## rps-19 (Small ribosomal subunit protein eS19) in Caenorhabditis elegans

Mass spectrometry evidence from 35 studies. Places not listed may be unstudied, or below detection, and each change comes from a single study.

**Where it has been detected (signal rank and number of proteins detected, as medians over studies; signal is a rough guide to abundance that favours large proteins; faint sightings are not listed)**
* whole organism [no. 80 of 3800 (7 studies, 16 to 1200)]
* embryo [no. 57 of 1900 (1 study)]
* whole body [no. 99 of 5100 (9 studies, middle half 50 to 170)]
* L4 larva [no. 88 of 3800 (2 studies, 72 to 100)]
* gravid adult [no. 100 of 3400 (1 study)]
* larva [no. 110 of 3300 (1 study)]
* whole animal [no. 140 of 4700 (4 studies, 33 to 400)]
* adult worm [no. 91 of 2100 (1 study)]
* gonad [no. 100 of 2500 (1 study)]
* intestine [no. 140 of 2100 (1 study)]
* dauer larva [no. 210 of 3100 (1 study)]
* whole worm [no. 160 of 1400 (1 study)]
* young adult [no. 290 of 3000 (4 studies, 140 to 420)]
* germline [no. 160 of 720 (1 study)]

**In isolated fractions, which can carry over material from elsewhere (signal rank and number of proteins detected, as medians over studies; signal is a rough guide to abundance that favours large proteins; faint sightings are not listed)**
* whole animal, polysomes [no. 31 of 2900 (1 study)]
* L4 larva, mitochondria [no. 49 of 5900 (1 study)]
* larva, soluble fraction [no. 74 of 790 (1 study)]
* whole-animal lysate, soluble fraction [no. 170 of 4000 (1 study)]
* whole-animal lysate, insoluble fraction [no. 150 of 2700 (1 study)]
* whole animal, insoluble fraction [no. 200 of 3900 (1 study)]

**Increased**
* whole daf-2(e1370) mutant Caenorhabditis elegans larvae; L3 larvae (exiting dauer) vs dauer larvae: 2.2× (n=3)
* insoluble fraction of lysate from non-synchronized hsp-17 deletion Caenorhabditis elegans heated at 37 °C; added Hsp16.2 vs no added chaperone: 2.2× (n=4)

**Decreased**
* single whole adult Caenorhabditis elegans worms; adult day 10 vs adult day 1: 3.2× (n=10)
* single whole adult Caenorhabditis elegans worms; adult day 5 vs adult day 1: 2.7× (n=11)
* single whole aged Caenorhabditis elegans worms; mobility class C vs mobility class B: 1.5× (n=10)
* whole adult C. elegans worms; day 5 vs day 1 of adulthood, wild type: 2.6× (n=4)
* whole adult C. elegans worms; day 15 vs day 1 of adulthood, wild type: 3.1× (n=4)
* whole adult C. elegans worms; daf-2(e1370) vs wild type, both at day 15 of adulthood: 1.9× (n=4)
* whole adult Caenorhabditis elegans worms fed E. coli HT115; tif-1A RNAi vs control RNAi at adult day 12: 1.8× (n=5)
* whole adult Caenorhabditis elegans worms fed E. coli HT115; adult day 12 vs adult day 2, both control RNAi: 1.6× (n=5)
* whole wild-type Caenorhabditis elegans worms grown on E. coli; metformin (100 mM) vs untreated, in wild-type worms: 1.5× (n=3)

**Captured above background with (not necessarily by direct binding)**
* anti-GFP immunoprecipitates from Caenorhabditis elegans animals; ENDU-2::EGFP pull-down vs control pull-down: 3.4× (n=2)